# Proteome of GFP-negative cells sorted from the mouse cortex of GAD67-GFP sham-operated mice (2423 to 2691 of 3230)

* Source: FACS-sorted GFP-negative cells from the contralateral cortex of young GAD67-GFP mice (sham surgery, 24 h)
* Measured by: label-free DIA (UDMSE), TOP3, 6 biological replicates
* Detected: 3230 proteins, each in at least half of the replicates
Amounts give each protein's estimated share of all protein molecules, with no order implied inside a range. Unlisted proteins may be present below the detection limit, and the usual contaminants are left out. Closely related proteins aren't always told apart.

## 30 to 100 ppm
symbol,protein
Abhd6,Monoacylglycerol lipase ABHD6
Acss2,"Acetyl-coenzyme A synthetase, cytoplasmic"
Adgb,Androglobin
Ago1,Protein argonaute-1
Ap1s1,AP-1 complex subunit sigma-1A
Apoa1,Apolipoprotein A-I
Appl1,DCC-interacting protein 13-alpha
Arf6,ADP-ribosylation factor 6
Arfgef1,Brefeldin A-inhibited guanine nucleotide-exchange protein 1
Arhgap45,Rho GTPase-activating protein 45
Arhgef12,Rho guanine nucleotide exchange factor 12
Arhgef18,Rho guanine nucleotide exchange factor 18
Arhgef28,Rho guanine nucleotide exchange factor 28
Arhgef6,Rho guanine nucleotide exchange factor 6
Arl2,ADP-ribosylation factor-like protein 2
Atp12a,Potassium-transporting ATPase alpha chain 2
Atp8a1,Phospholipid-transporting ATPase IA
Bag5,BAG family molecular chaperone regulator 5
Bcam,Basal cell adhesion molecule
Bcat2,"Branched-chain-amino-acid aminotransferase, mitochondrial"
Bet1,BET1 homolog
Brd4,Bromodomain-containing protein 4
C2cd3,C2 domain-containing protein 3
Cadps2,Calcium-dependent secretion activator 2
Camlg,Guided entry of tail-anchored proteins factor CAMLG
Cand2,Cullin-associated NEDD8-dissociated protein 2
Card9,Caspase recruitment domain-containing protein 9
Cars1,"Cysteine--tRNA ligase, cytoplasmic"
Cbr2,Carbonyl reductase [NADPH] 2
Ccdc18,Coiled-coil domain-containing protein 18
Cd2bp2,CD2 antigen cytoplasmic tail-binding protein 2
Cdc16,Cell division cycle protein 16 homolog
Cdc26,Anaphase-promoting complex subunit CDC26
Cdc40,Pre-mRNA-processing factor 17
Cdk5rap3,CDK5 regulatory subunit-associated protein 3
Cdkn1b,Cyclin-dependent kinase inhibitor 1B
Cep295,Centrosomal protein of 295 kDa
Cfap54,Cilia- and flagella-associated protein 54
Chmp5,Charged multivesicular body protein 5
Clip2,CAP-Gly domain-containing linker protein 2
Cnnm4,Metal transporter CNNM4
Commd3,COMM domain-containing protein 3
Cops6,COP9 signalosome complex subunit 6
Cops7b,COP9 signalosome complex subunit 7b
Coq9,"Ubiquinone biosynthesis protein COQ9, mitochondrial"
Cpox,"Oxygen-dependent coproporphyrinogen-III oxidase, mitochondrial"
Csf1r,Macrophage colony-stimulating factor 1 receptor
Ctnnd1,Catenin delta-1
Ctr9,RNA polymerase-associated protein CTR9 homolog
Ctsa,Lysosomal protective protein
Cul3,Cullin-3
Cx3cr1,CX3C chemokine receptor 1
Cyct,"Cytochrome c, testis-specific"
Cyp20a1,Cytochrome P450 20A1
Cyth4,Cytohesin-4
Dcx,Neuronal migration protein doublecortin
Ddx18,ATP-dependent RNA helicase DDX18
Dhfr,Dihydrofolate reductase
Dip2b,Disco-interacting protein 2 homolog B
Dnaja3,"DnaJ homolog subfamily A member 3, mitochondrial"
Dock1,Dedicator of cytokinesis protein 1
Dock4,Dedicator of cytokinesis protein 4
Dtx3l,E3 ubiquitin-protein ligase DTX3L
Edc4,Enhancer of mRNA-decapping protein 4
Eif2a,Eukaryotic translation initiation factor 2A
Eif5b,Eukaryotic translation initiation factor 5B
Emc4,ER membrane protein complex subunit 4
Eml1,Echinoderm microtubule-associated protein-like 1
Eml6,Echinoderm microtubule-associated protein-like 6
Epb41,Protein 4.1
Ero1a,ERO1-like protein alpha
Ethe1,"Persulfide dioxygenase ETHE1, mitochondrial"
Etnppl,Ethanolamine-phosphate phospho-lyase
Exoc2,Exocyst complex component 2
Fam3c,Protein FAM3C
Fam98a,Protein FAM98A
Farp1,"FERM, ARHGEF and pleckstrin domain-containing protein 1"
Fhdc1,FH2 domain-containing protein 1
Fn3krp,Ketosamine-3-kinase
Fth1,Ferritin heavy chain
Fundc2,FUN14 domain-containing protein 2
Fxr2,RNA-binding protein FXR2
Gaa,Lysosomal alpha-glucosidase
Gab1,GRB2-associated-binding protein 1
Ganc,Neutral alpha-glucosidase C
Gap43,Neuromodulin
Gatad2a,Transcriptional repressor p66 alpha
Gba1,Lysosomal acid glucosylceramidase
Gfpt1,Glutamine--fructose-6-phosphate aminotransferase [isomerizing] 1
Gfus,GDP-L-fucose synthase
Gnat2,Guanine nucleotide-binding protein G(t) subunit alpha-2
Golm1,Golgi membrane protein 1
Gpt2,Alanine aminotransferase 2
Grin2b,"Glutamate receptor ionotropic, NMDA 2B"
Gstk1,Glutathione S-transferase kappa 1
Gtf3c1,General transcription factor 3C polypeptide 1
Hagh,"Hydroxyacylglutathione hydrolase, mitochondrial"
Hdhd2,Haloacid dehalogenase-like hydrolase domain-containing protein 2
Hexim1,Protein HEXIM1
Hsd17b8,(3R)-3-hydroxyacyl-CoA dehydrogenase
Hspa4l,Heat shock 70 kDa protein 4L
Ifih1,Interferon-induced helicase C domain-containing protein 1
Impdh2,Inosine-5'-monophosphate dehydrogenase 2
Itgav,Integrin alpha-V
Itsn2,Intersectin-2
Jagn1,Protein jagunal homolog 1
Jarid2,Protein Jumonji
Kank3,KN motif and ankyrin repeat domain-containing protein 3
Katnal2,Katanin p60 ATPase-containing subunit A-like 2
Kcnh8,Voltage-gated delayed rectifier potassium channel KCNH8
Kdm1a,Lysine-specific histone demethylase 1A
Kdm3b,Lysine-specific demethylase 3B
Kif11,Kinesin-like protein KIF11
Kif14,Kinesin-like protein KIF14
Kif3a,Kinesin-like protein KIF3A
Kif5c,Kinesin heavy chain isoform 5C
Kif7,Kinesin-like protein KIF7
Krt8,"Keratin, type II cytoskeletal 8"
Ldah,Lipid droplet-associated hydrolase
Limd2,LIM domain-containing protein 2
Lman2l,VIP36-like protein
Lrp2,Low-density lipoprotein receptor-related protein 2
Lrrc47,Leucine-rich repeat-containing protein 47
Lrrc57,Leucine-rich repeat-containing protein 57
Lyz2,Lysozyme C-2
Mad1l1,Mitotic spindle assembly checkpoint protein MAD1
Map1lc3b,Microtubule-associated protein 1 light chain 3 beta
Mapk9,Mitogen-activated protein kinase 9
Mat2b,Methionine adenosyltransferase 2 subunit beta
Mcm3,DNA replication licensing factor MCM3
Mecr,"Enoyl-[acyl-carrier-protein] reductase, mitochondrial"
Mff,Mitochondrial fission factor
Mien1,Migration and invasion enhancer 1
Mif,Macrophage migration inhibitory factor
Mmgt1,ER membrane protein complex subunit 5
Mpeg1,Macrophage-expressed gene 1 protein
Mrps23,Small ribosomal subunit protein mS23
Mrps26,Small ribosomal subunit protein mS26
Mrps31,Small ribosomal subunit protein mS31
Mrrf,"Ribosome-recycling factor, mitochondrial"
Msh2,DNA mismatch repair protein Msh2
Mtfr1l,Mitochondrial fission regulator 1-like
Mtor,Serine/threonine-protein kinase mTOR
Mtus1,Microtubule-associated tumor suppressor 1 homolog
Mxra7,Matrix-remodeling-associated protein 7
Mydgf,Myeloid-derived growth factor
Myh1,Myosin-1
Mylk,"Myosin light chain kinase, smooth muscle"
Myo15a,Unconventional myosin-XV
Naa10,N-alpha-acetyltransferase 10
Naa50,N-alpha-acetyltransferase 50
Nadk2,"NAD kinase 2, mitochondrial"
Nav1,Neuron navigator 1
Nbea,Neurobeachin
Ncf2,Neutrophil cytosol factor 2
Ncor2,Nuclear receptor corepressor 2
Nexn,Nexilin
Nfe2l1,Endoplasmic reticulum membrane sensor NFE2L1
Nfib,Nuclear factor 1 B-type
Nfix,Nuclear factor 1 X-type
Nipbl,Nipped-B-like protein
Npr1,Atrial natriuretic peptide receptor 1
Nr3c1,Glucocorticoid receptor
Nras,GTPase NRas
Nt5c,"5'(3')-deoxyribonucleotidase, cytosolic type"
Nub1,NEDD8 ultimate buster 1
Nucb2,Nucleobindin-2
Nudt16,U8 snoRNA-decapping enzyme
Nudt5,ADP-sugar pyrophosphatase
Papola,Poly(A) polymerase alpha
Pbx1,Pre-B-cell leukemia transcription factor 1
Pcyt1b,Choline-phosphate cytidylyltransferase B
Pdk2,"[Pyruvate dehydrogenase (acetyl-transferring)] kinase isozyme 2, mitochondrial"
Pfkp,"ATP-dependent 6-phosphofructokinase, platelet type"
Phactr3,Phosphatase and actin regulator 3
Pik3c2a,Phosphatidylinositol 4-phosphate 3-kinase C2 domain-containing subunit alpha
Pik3r3,Phosphatidylinositol 3-kinase regulatory subunit gamma
Pitrm1,"Presequence protease, mitochondrial"
Pkdrej,Polycystin family receptor for egg jelly
Plcb1,"1-phosphatidylinositol 4,5-bisphosphate phosphodiesterase beta-1"
Plek,Pleckstrin
Ppic,Peptidyl-prolyl cis-trans isomerase C
Ppig,Peptidyl-prolyl cis-trans isomerase G
Ppih,Peptidyl-prolyl cis-trans isomerase H
Ppp1r10,Serine/threonine-protein phosphatase 1 regulatory subunit 10
Ppp1r18,Phostensin
Ppp1r2,Protein phosphatase inhibitor 2
Ppp3r1,Calcineurin subunit B type 1
Ppp4r2,Serine/threonine-protein phosphatase 4 regulatory subunit 2
Ppp6r1,Serine/threonine-protein phosphatase 6 regulatory subunit 1
Prex1,"Phosphatidylinositol 3,4,5-trisphosphate-dependent Rac exchanger 1 protein"
Prkaca,cAMP-dependent protein kinase catalytic subunit alpha
Prkar2b,cAMP-dependent protein kinase type II-beta regulatory subunit
Prkca,Protein kinase C alpha type
Prkra,Interferon-inducible double-stranded RNA-dependent protein kinase activator A
Prps1,Ribose-phosphate pyrophosphokinase 1
Prrc2c,Protein PRRC2C
Prune2,Protein prune homolog 2
Q8C3W1,Uncharacterized protein C1orf198 homolog
Rab22a,Ras-related protein Rab-22A
Rab3d,Ras-related protein Rab-3D
Rab4b,Ras-related protein Rab-4B
Rac2,Ras-related C3 botulinum toxin substrate 2
Rapgef2,Rap guanine nucleotide exchange factor 2
Rmdn3,Regulator of microtubule dynamics protein 3
Rnf2,E3 ubiquitin-protein ligase RING2
Rnf40,E3 ubiquitin-protein ligase BRE1B
Robo1,Roundabout homolog 1
Rpa2,Replication protein A 32 kDa subunit
Rpe,Ribulose-phosphate 3-epimerase
Rprd1a,Regulation of nuclear pre-mRNA domain-containing protein 1A
Rraga,Ras-related GTP-binding protein A
Rtn1,Reticulon-1
Samm50,Sorting and assembly machinery component 50 homolog
Scarb2,Lysosome membrane protein 2
Sec14l2,SEC14-like protein 2
Selenbp1,Methanethiol oxidase
Septin10,Septin-10
Sfn,14-3-3 protein sigma
Skic8,Superkiller complex protein 8
Slc9c1,Solute carrier family 9 member C1
Smarcc1,SWI/SNF complex subunit SMARCC1
Snx27,Sorting nexin-27
Sorbs1,Sorbin and SH3 domain-containing protein 1
Spag7,Sperm-associated antigen 7
Stat3,Signal transducer and activator of transcription 3
Stat5b,Signal transducer and activator of transcription 5B
Stim1,Stromal interaction molecule 1
Stk10,Serine/threonine-protein kinase 10
Stom,Stomatin
Stx1b,Syntaxin-1B
Sympk,Symplekin
Synj1,Synaptojanin-1
Tanc1,Protein TANC1
Tbc1d4,TBC1 domain family member 4
Tbl1xr1,F-box-like/WD repeat-containing protein TBL1XR1
Tbxas1,Thromboxane-A synthase
Tenm4,Teneurin-4
Thbs1,Thrombospondin-1
Thoc5,THO complex subunit 5 homolog
Tle3,Transducin-like enhancer protein 3
Tlr7,Toll-like receptor 7
Tnfaip8l2,Tumor necrosis factor alpha-induced protein 8-like protein 2
Tomm7,Mitochondrial import receptor subunit TOM7 homolog
Tpm2,Tropomyosin beta chain
Tpp2,Tripeptidyl-peptidase 2
Trappc3,Trafficking protein particle complex subunit 3
Trim25,E3 ubiquitin/ISG15 ligase TRIM25
Trpm7,Transient receptor potential cation channel subfamily M member 7
Tsg101,Tumor susceptibility gene 101 protein
Ttc1,Tetratricopeptide repeat protein 1
Ube3a,Ubiquitin-protein ligase E3A
Ufc1,Ubiquitin-fold modifier-conjugating enzyme 1
Usp1,Ubiquitin carboxyl-terminal hydrolase 1
Usp10,Ubiquitin carboxyl-terminal hydrolase 10
Vma22,Vacuolar ATPase assembly protein VMA22
Vps13b,Intermembrane lipid transfer protein VPS13B
Vps28,Vacuolar protein sorting-associated protein 28 homolog
Vps35l,VPS35 endosomal protein-sorting factor-like
Vps37b,Vacuolar protein sorting-associated protein 37B
Vps4b,Vacuolar protein sorting-associated protein 4B
Xrcc6,X-ray repair cross-complementing protein 6
Zc3h11a,Zinc finger CCCH domain-containing protein 11A
Zc3h14,Zinc finger CCCH domain-containing protein 14
Zc3h4,Zinc finger CCCH domain-containing protein 4
Zc3hc1,Zinc finger C3HC-type protein 1
Zhx3,Zinc fingers and homeoboxes protein 3
Zranb2,Zinc finger Ran-binding domain-containing protein 2
Zzef1,Zinc finger ZZ-type and EF-hand domain-containing protein 1